== Iron-sulfur clusters transporter ABCB7, mitochondrial (Abcb7), Mus musculus [Q61102] (entries 1 to 175 of 351) ==

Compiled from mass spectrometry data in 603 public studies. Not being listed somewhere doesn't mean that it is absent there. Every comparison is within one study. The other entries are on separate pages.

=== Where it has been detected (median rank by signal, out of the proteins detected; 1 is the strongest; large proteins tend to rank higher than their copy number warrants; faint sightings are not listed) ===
N9 microglia	no. 380 of 6300 (1 study)
B16-F10 cells	no. 480 of 7400 (1 study)
γδT17 cells	no. 580 of 6100 (1 study)
skeletal muscle fibers	no. 360 of 1500 (3 studies, 260 to 430)
MH22a cells	no. 760 of 6300 (1 study)
gastric epithelial cells	no. 660 of 4400 (1 study)
NSC-34 cells	no. 810 of 6300 (1 study)
colon epithelium (Mus musculus with Citrobacter rodentium)	no. 980 of 6300 (1 study)
B16 cells	no. 960 of 5600 (1 study)
hepatocytes	no. 940 of 4900 (4 studies, 620 to 1300)
kidney tubules	no. 1100 of 6100 (2 studies, 870 to 1300)
left ventricle	no. 950 of 4800 (5 studies, 890 to 1300)
thalamus	no. 1300 of 8800 (1 study)
bone marrow inflammatory monocytes	no. 1200 of 6700 (1 study)
soleus muscle	no. 1000 of 4800 (5 studies, 760 to 1600)
cancer-associated fibroblasts	no. 1100 of 5500 (1 study)
naive CD4+ T cells	no. 960 of 4200 (2 studies, 950 to 960)
diaphragm	no. 1200 of 6100 (1 study)
hepatoma cells	no. 1500 of 8600 (1 study)
forebrain	no. 1400 of 7600 (1 study)
cardiomyocytes	no. 710 of 1800 (3 studies, 460 to 760)
cortical astrocytes	no. 1400 of 6500 (1 study)
right ventricle	no. 1200 of 4900 (3 studies, 940 to 1200)
muscle stem cells	no. 1300 of 5800 (2 studies, 840 to 1800)
MII oocytes	no. 1300 of 5200 (3 studies, 1300 to 2100)
heart	no. 1200 of 4000 (28 studies, middle half 940 to 1600)
preosteoclasts	no. 1400 of 5600 (1 study)
pancreas	no. 1600 of 7400 (2 studies, 970 to 2200)
small intestine epithelium	no. 1200 of 4200 (2 studies, 1100 to 1300)
MEF cells	no. 1300 of 5100 (1 study)
IMG microglial cells	no. 1700 of 7700 (2 studies, 1300 to 2000)
heart infarct border zone	no. 1000 of 2900 (1 study)
heart left ventricle	no. 1000 of 2900 (7 studies, 600 to 1600)
kidney	no. 1400 of 5100 (26 studies, middle half 1200 to 1800)
left atrium	no. 1400 of 5300 (2 studies, 1200 to 1700)
spleen B cells	no. 1500 of 5900 (2 studies)
spinal cord stem cell cultures	no. 1400 of 4900 (1 study)
dentate gyrus	no. 1400 of 4700 (1 study)
hypothalamus	no. 1600 of 6300 (5 studies, 950 to 2200)
T cells	no. 1600 of 6100 (3 studies, 990 to 3900)
spinal cord macrophages	no. 1900 of 8400 (1 study)
right atrium	no. 1500 of 5500 (2 studies, 1200 to 1900)
late 2-cell embryo	no. 1500 of 5200 (2 studies, 1100 to 1900)
striatum	no. 1600 of 6100 (6 studies, 1400 to 2000)
induced regulatory T cells	no. 1300 of 3800 (1 study)
colon epithelial cells	no. 1400 of 4700 (5 studies, 1300 to 2800)
CGR8 cells	no. 1600 of 6000 (1 study)
Ba/F3 cells	no. 1500 of 4900 (3 studies, 1200 to 1800)
hematopoietic progenitor cells	no. 1700 of 6600 (1 study)
activated B cells	no. 1900 of 7800 (2 studies, 1800 to 2000)
peritoneal macrophages	no. 1800 of 6800 (1 study)
quadriceps muscle	no. 1200 of 3100 (3 studies, 1200 to 1900)
CD4+ T cells	no. 1800 of 7100 (7 studies, 1000 to 3700)
blood progenitor cells	no. 2000 of 8300 (1 study)
Y1 cells	no. 1300 of 3400 (1 study)
retina	no. 1500 of 4500 (9 studies, middle half 1100 to 1900)
granulosa cells	no. 1300 of 3200 (1 study)
skeletal muscle	no. 1300 of 3300 (15 studies, middle half 1000 to 1700)
glomeruli	no. 2200 of 9700 (1 study)
intestinal organoids	no. 1600 of 5300 (2 studies, 1500 to 1800)
liver	no. 1600 of 5000 (80 studies, middle half 1300 to 1900)
spermatocytes	no. 1900 of 7000 (1 study)
late 1-cell embryo	no. 1600 of 5200 (2 studies, 1200 to 2100)
B cells	no. 1800 of 6000 (3 studies, 1000 to 2100)
lung tumor	no. 1700 of 5500 (1 study)
Hoxb8-derived macrophages	no. 1700 of 5100 (2 studies, 1200 to 2200)
pancreatic cancer cells	no. 2000 of 7100 (1 study)
GT1-7 cells	no. 1400 of 3700 (1 study)
BMA3.1A7 cells	no. 1800 of 5500 (1 study)
muscle	no. 1400 of 3500 (2 studies, 880 to 2000)
brain	no. 1800 of 5600 (33 studies, middle half 1500 to 2100)
mesangial cells	no. 1500 of 3500 (1 study)
reprogrammed hepatocytes	no. 1500 of 3800 (1 study)
neural retina	no. 2000 of 6200 (2 studies, 1400 to 2500)
bone marrow-derived dendritic cells	no. 1300 of 2600 (1 study)
prefrontal cortex	no. 1900 of 5600 (4 studies, 1600 to 2600)
oocytes	no. 1500 of 3600 (5 studies, 1300 to 2600)
spinal cord neural stem cells	no. 1800 of 5400 (1 study)
gastrocnemius muscle	no. 1500 of 3800 (4 studies, 820 to 1600)
osteoclasts	no. 1500 of 3400 (1 study)
tibialis anterior muscle	no. 1100 of 2000 (3 studies, 1000 to 1400)
morula	no. 1700 of 4300 (2 studies, 1600 to 1700)
Th2 cells	no. 2200 of 7200 (2 studies, 1700 to 2600)
olfactory bulb	no. 1800 of 4800 (2 studies)
8-cell embryo	no. 1600 of 3900 (2 studies, 1500 to 1700)
intestine	no. 2200 of 7600 (3 studies, 2200 to 5100)
rectus femoris muscle	no. 1300 of 2700 (1 study)
triceps brachii muscle	no. 1200 of 2000 (1 study)
immortalized bone marrow-derived macrophages	no. 2000 of 5700 (2 studies, 1900 to 2100)
kidney glomerulus	no. 2500 of 8800 (1 study)
naive CD8+ T cells	no. 1800 of 4700 (2 studies, 1400 to 2200)
ileum	no. 2100 of 6100 (1 study)
peritoneal mast cells	no. 1800 of 4700 (1 study)
4-cell embryo	no. 1600 of 3600 (2 studies, 1300 to 1800)
bone marrow-derived dendritic cells (Mus musculus with Murine coronavirus)	no. 1300 of 2600 (1 study)
CD8+ T cells	no. 2200 of 6700 (11 studies, middle half 1900 to 2900)
brown adipose tissue	no. 1800 of 4600 (9 studies, middle half 1400 to 2300)
marginal zone B cells	no. 1900 of 4900 (1 study)
splenic marginal zone B cells	no. 1900 of 4900 (1 study)
lymph node T cells	no. 2200 of 7000 (1 study)
spleen	no. 2200 of 6600 (11 studies, middle half 1900 to 2400)
cerebellum	no. 2100 of 6000 (7 studies, 1100 to 3100)
frontal cortex	no. 2000 of 5400 (2 studies, 1800 to 2100)
bone marrow monocytes	no. 1700 of 4100 (1 study)
intestinal epithelial cells	no. 2300 of 7300 (1 study)
pancreatic islets	no. 2300 of 7200 (4 studies, 1400 to 3100)
bone marrow pro/pre-B cells	no. 1700 of 4200 (1 study)
EpH4 cells	no. 1100 of 1800 (1 study)
corpus callosum	no. 1900 of 5100 (2 studies, 1700 to 2200)
lung adenocarcinoma cells	no. 2000 of 5500 (1 study)
bone marrow	no. 2100 of 6200 (3 studies, 1700 to 2800)
AML12 cells	no. 1700 of 4100 (3 studies, 1700 to 2100)
blastocyst	no. 1800 of 4200 (3 studies, 1100 to 2000)
ML-1 cells	no. 2300 of 7000 (1 study)
distal colon	no. 2100 of 6000 (1 study)
LM3 cells	no. 2100 of 5800 (1 study)
AML cells	no. 2100 of 5600 (1 study)
glomerulus	no. 1800 of 4200 (3 studies, 580 to 3000)
medial prefrontal cortex	no. 1400 of 2400 (1 study)
podocytes	no. 2100 of 5500 (2 studies, 960 to 3200)
BV-2 cells	no. 2200 of 6100 (4 studies, 1700 to 2700)
brain endothelial cells	no. 1900 of 4300 (5 studies, 1400 to 2200)
neural stem cells	no. 2300 of 6500 (2 studies, 2000 to 2600)
hippocampus	no. 1900 of 4700 (34 studies, middle half 1500 to 2100)
large intestine	no. 2400 of 7300 (1 study)
cortex	no. 2100 of 5400 (2 studies, 1900 to 2300)
jejunum	no. 2100 of 5400 (3 studies, 1700 to 2800)
immortalized macrophages	no. 2000 of 4900 (1 study)
MIN6 cells	no. 2200 of 5600 (2 studies, 2000 to 2300)
J774A.1 cells	no. 2200 of 5900 (1 study)
tail tendon	no. 1400 of 2300 (1 study)
proximal colon	no. 2200 of 5900 (1 study)
alveolar macrophages	no. 1800 of 4000 (1 study)
activated CD4+ T cells	no. 2000 of 4600 (2 studies, 1800 to 2200)
adipose tissue	no. 2300 of 6500 (1 study)
primary hepatocytes	no. 2000 of 4900 (2 studies, 1500 to 2600)
reticulocytes	no. 1300 of 2000 (1 study)
thoracic aorta	no. 2600 of 7900 (1 study)
muscle-tendon junction	no. 1700 of 3400 (1 study)
cerebral cortex	no. 2200 of 5600 (12 studies, middle half 1700 to 2700)
forebrain excitatory neurons	no. 2000 of 4700 (1 study)
peritoneal exudate cells	no. 2100 of 4700 (1 study)
cultured microglia	no. 2500 of 7000 (1 study)
kidney (Mus musculus with Mouse kidney parvovirus)	no. 1400 of 2100 (1 study)
thymus	no. 2700 of 7800 (3 studies, 1300 to 4000)
2-cell embryo	no. 1400 of 2200 (1 study)
splenic red pulp macrophages	no. 2500 of 6400 (1 study)
Hoxb8-FL cells	no. 1600 of 2600 (1 study)
Neuro-2a cells	no. 2600 of 7200 (2 studies, 2300 to 3000)
cytotoxic T cells	no. 2500 of 6600 (5 studies, 1700 to 2900)
cortical neurons (Mus musculus with West Nile virus)	no. 2200 of 4800 (1 study)
Paneth cells	no. 2100 of 4600 (1 study)
microglia	no. 2400 of 5600 (10 studies, middle half 1900 to 3100)
RAW264.7 cells	no. 2300 of 5300 (3 studies, 1900 to 2500)
spermatogonia	no. 2400 of 5900 (2 studies, 1900 to 3000)
natural killer cells	no. 2100 of 4600 (2 studies, 1700 to 2600)
embryo	no. 2300 of 5400 (2 studies, 2300 to 2400)
ventral tegmental area	no. 1800 of 3200 (1 study)
somites	no. 2800 of 7500 (1 study)
bone marrow-derived macrophages	no. 2500 of 6200 (8 studies, middle half 1800 to 2600)
KP-1 cells	no. 1900 of 3600 (1 study)
full-grown oocytes	no. 2000 of 3800 (2 studies, 1900 to 2000)
embryonic cerebral cortex	no. 2500 of 6200 (2 studies, 1700 to 3400)
embryonic stem cells	no. 2300 of 5200 (18 studies, middle half 1800 to 2900)
embryo head	no. 2800 of 7400 (1 study)
Paneth cells (Mus musculus with Salmonella enterica)	no. 2200 of 4600 (1 study)
cultured hippocampal neurons	no. 2200 of 4400 (1 study)
aorta	no. 2200 of 4600 (2 studies, 1800 to 2700)
head	no. 2500 of 5800 (1 study)
anterior presomitic mesoderm	no. 2900 of 7500 (1 study)
cortical cultures (Mus musculus with Human alphaherpesvirus 1)	no. 2100 of 4100 (1 study)
primary neurons	no. 3200 of 9200 (1 study)
spinal cord	no. 2000 of 3500 (3 studies, 1600 to 2000)
posterior presomitic mesoderm	no. 2900 of 7400 (1 study)
lineage-negative bone marrow cells	no. 2200 of 4000 (1 study)